== Plasma amino acids in human EGFR-mutant non-small cell lung cancer: EGFR TKI-resistant versus treatment-naive patients ==

Free amino acids were measured in blood plasma from patients with EGFR-mutant non-small cell lung cancer, using gas chromatography–tandem mass spectrometry after silyl derivatization. One group had never received systemic treatment. The other had progressed on first- or second-generation EGFR tyrosine kinase inhibitors, such as gefitinib, erlotinib or afatinib, and had acquired the EGFR T790M resistance mutation. Blood was collected in tubes designed to preserve cell-free DNA.

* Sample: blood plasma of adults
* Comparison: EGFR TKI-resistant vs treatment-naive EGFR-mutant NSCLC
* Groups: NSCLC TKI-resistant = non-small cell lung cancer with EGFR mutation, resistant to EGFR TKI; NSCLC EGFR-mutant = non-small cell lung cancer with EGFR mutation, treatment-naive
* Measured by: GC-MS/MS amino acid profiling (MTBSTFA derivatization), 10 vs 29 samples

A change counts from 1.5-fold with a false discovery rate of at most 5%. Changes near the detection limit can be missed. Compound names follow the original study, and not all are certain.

Of 18 compounds compared, none was higher and 1 lower in “NSCLC TKI-resistant” than in “NSCLC EGFR-mutant”.

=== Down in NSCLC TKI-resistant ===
* Tryptophan — 1.9×, 9/10 agree, q=0.006

Tryptophan is lower in patients whose tumours became resistant to EGFR inhibitors. Tryptophan in blood tends to fall with cancer progression, systemic inflammation and induction of tryptophan-degrading enzymes such as IDO. The difference may therefore reflect more advanced disease and prior treatment rather than the resistance mechanism itself.